== Streptomyces coelicolor SCO3977 Protease (Putative secreted protein) ==

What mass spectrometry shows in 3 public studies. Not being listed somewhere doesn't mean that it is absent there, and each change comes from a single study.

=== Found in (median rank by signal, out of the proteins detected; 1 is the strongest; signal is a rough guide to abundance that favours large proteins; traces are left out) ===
cultured cells | rank 1000 of 1800 (2 studies, 850 to 1200)

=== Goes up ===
Streptomyces coelicolor colonies grown on SFM agar; strain 9H1B vs wild type: 1.6× (n=3)
Streptomyces coelicolor A3(2) scbA deletion strains grown on solid 79NG medium; atrA overexpression vs empty vector, both in scbA deletion strain, 27 h: 1.7× (n=3)

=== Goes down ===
mycelium of Streptomyces coelicolor M1152 from batch fermentations; 65 h vs 33 h after inoculation (after vs before phosphate depletion): 1.6× (n=3)
Streptomyces coelicolor colonies grown on SFM agar; strain 2H1I vs wild type: 1.6× (n=3)